# Rattus norvegicus Lysosome membrane protein 2 (Scarb2) [P27615]

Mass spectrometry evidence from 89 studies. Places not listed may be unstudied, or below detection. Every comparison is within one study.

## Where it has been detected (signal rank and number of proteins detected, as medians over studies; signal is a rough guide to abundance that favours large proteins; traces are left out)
  bone marrow mesenchymal stromal cells [no. 450 of 7300 (1 study)]
  NR8383 cells [no. 400 of 3700 (2 studies, 350 to 450)]
  NR8383 macrophages [no. 280 of 1300 (1 study)]
  R28 cells [no. 560 of 4200 (1 study)]
  cultured neuronal cells [no. 780 of 6300 (1 study)]
  lung [no. 710 of 5100 (3 studies, 640 to 1100)]
  cardiomyocyte-neuron co-culture [no. 590 of 2500 (1 study)]
  cortical neurons [no. 690 of 3300 (2 studies, 540 to 840)]
  cardiac fibroblasts [no. 700 of 2800 (1 study)]
  biotube graft [no. 530 of 1600 (1 study)]
  intestinal fluid [no. 300 of 480 (1 study)]
  cardiomyocytes [no. 880 of 4000 (3 studies, 600 to 1200)]
  atrial cardiomyocytes [no. 940 of 4400 (1 study)]
  spleen [no. 750 of 2600 (1 study)]
  glomerulus [no. 1200 of 6200 (1 study)]
  RCS cells [no. 910 of 3400 (1 study)]
  INS-1 cells [no. 1200 of 5000 (1 study)]
  cochlea [no. 770 of 2000 (1 study)]
  liver microtissues [no. 530 of 880 (1 study)]
  INS-1E cells [no. 1400 of 6300 (2 studies, 1400 to 1500)]
  oligodendrocyte precursor cells [no. 1200 of 3400 (1 study)]
  kidney tubules [no. 1600 of 5900 (1 study)]
  C6 cells [no. 810 of 1300 (1 study)]
  Sertoli cells [no. 1500 of 4400 (1 study)]
  kidney [no. 1700 of 5100 (5 studies, 1400 to 2000)]
  INS-1 832/13 cells [no. 1300 of 3200 (1 study)]
  lateral septum [no. 1500 of 3800 (1 study)]
  liver [no. 1400 of 3300 (12 studies, middle half 1200 to 2000)]
  astrocytes [no. 1600 of 3700 (1 study)]
  brain [no. 1500 of 3200 (5 studies, 1400 to 1600)]
  skeletal muscle [no. 1300 of 2600 (2 studies, 1200 to 1500)]
  PC12 cells [no. 1600 of 3600 (1 study)]
  testis [no. 1500 of 3000 (4 studies, 910 to 2300)]
  heart ventricle [no. 1300 of 2100 (1 study)]
  hippocampus [no. 2000 of 4800 (7 studies, 1000 to 2900)]
  heart left ventricle [no. 1700 of 3400 (3 studies, 760 to 2100)]
  left atrium [no. 2200 of 5600 (1 study)]
  neocortex [no. 1700 of 3300 (1 study)]
  thymus [no. 1900 of 3800 (1 study)]
  primary hepatocytes [no. 1400 of 2200 (1 study)]
  primitive heart tube [no. 2600 of 7100 (1 study)]
  frontal cortex [no. 2400 of 5800 (2 studies, 1900 to 3000)]
  heart [no. 2100 of 4300 (8 studies, middle half 1500 to 2300)]
  right atrium [no. 2500 of 5700 (1 study)]
  nucleus accumbens [no. 2500 of 5900 (2 studies, 2200 to 2900)]
  medial amygdala [no. 2300 of 4500 (1 study)]
  trigeminal ganglion [no. 2400 of 4800 (1 study)]
  left ventricle [no. 2500 of 5400 (1 study)]
  spinal cord [no. 2500 of 5500 (4 studies, 1500 to 4200)]
  prostate [no. 2200 of 3900 (1 study)]
  neurointermediate lobe of pituitary [no. 3100 of 7400 (2 studies, 2300 to 3900)]
  right ventricle [no. 2700 of 5300 (1 study)]
  cerebral cortex [no. 2400 of 3900 (1 study)]
  heart primordium [no. 3300 of 7200 (1 study)]
  cerebellar white matter [no. 2800 of 4900 (1 study)]
  submandibular gland [no. 2800 of 4700 (1 study)]
  spermatocytes [no. 2900 of 4300 (1 study)]
  medial prefrontal cortex [no. 3000 of 4500 (1 study)]
  cerebellum molecular layer [no. 3200 of 5100 (1 study)]
  spermatids [no. 3000 of 4200 (1 study)]

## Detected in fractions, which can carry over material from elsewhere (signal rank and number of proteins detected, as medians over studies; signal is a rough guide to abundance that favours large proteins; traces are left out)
  cortical neurons, cell surface [no. 64 of 830 (1 study)]
  cardiomyocytes, membranes and myofilaments [no. 330 of 1500 (1 study)]
  L6 myoblasts, membranes [no. 830 of 6200 (1 study)]
  INS-1E cells, membranes [no. 1000 of 9300 (1 study)]
  frontal cortex, synaptosomes [no. 1000 of 6700 (1 study)]
  INS-1E cells, nucleus [no. 1500 of 9300 (1 study)]
  liver, microsomes [no. 1400 of 5400 (1 study)]

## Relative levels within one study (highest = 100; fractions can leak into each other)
  lung 100, spleen 87, liver 45, brain 42, down to testis 27
  lung 100, skeletal muscle 70, kidney 50, testis 41
  microvascular fragment spheroids 100, angiotumoroids 74, tumor cell spheroids 44
  fractions of INS-1E cells: membranes 100, nucleus 76, whole 60, cytoplasm 3

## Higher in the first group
  hypoxia-ischemia with placebo vs sham surgery [right brain hemisphere of postnatal day 7 Wistar rat pups]: 1.6x (n=12)
  MCAO with 7 days reperfusion vs sham [right cerebral cortex of adult rats]: 1.8x (n=4)
  MCAO with 14 days reperfusion vs sham [right cerebral cortex of adult rats]: 1.9x (n=4)
  TNBS-induced ulcerative colitis vs untreated control [colon tissue of rats]: 2.2x (n=3)
  NHE6 knockout vs wild type [hippocampus of young (1.5-month-old) male rats]: 1.4x (n=7)
  NHE6 knockout vs wild type [hippocampus of 8.5-month-old male rats]: 1.4x (n=7)
  6 days of differentiation vs undifferentiated [primary oligodendrocyte precursor cells from neonatal rat cortex, differentiated in culture]: 1.9x (n=2)
  Torin1 vs untreated, wild type [rat RCS chondrosarcoma cells]: 1.6x (n=4)
  Torin1 vs untreated, Fam134a knockout [rat RCS chondrosarcoma cells]: 1.7x (n=4)
  Torin1 vs untreated, Fam134a/b/c triple knockout [rat RCS chondrosarcoma cells]: 1.7x (n=4)
  Torin1 vs untreated, Tex264 knockout [rat RCS chondrosarcoma cells]: 1.6x (n=4)

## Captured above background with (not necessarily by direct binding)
  UV crosslinking vs no UV, after pacSph labelling [streptavidin pull-downs of pacSph-labelled sphingolipid-protein complexes from Sgpl1-knockout rat Ins1E cells]: 9.9x (n=4, technical repeats)

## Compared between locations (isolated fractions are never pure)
  synaptic vesicle fraction vs synaptosome fraction [Rattus norvegicus brain]: 3x lower (n=3)
  cytoplasm vs total lysate [Rattus norvegicus INS-1E cells]: 29x lower (n=3)
  kidney vs lung [Rattus norvegicus]: 2.8x lower (n=8, technical repeats)
  lung vs kidney [Rattus norvegicus]: 1.9x higher (n=4)
  leg muscle vs kidney [Rattus norvegicus]: 1.5x higher (n=4)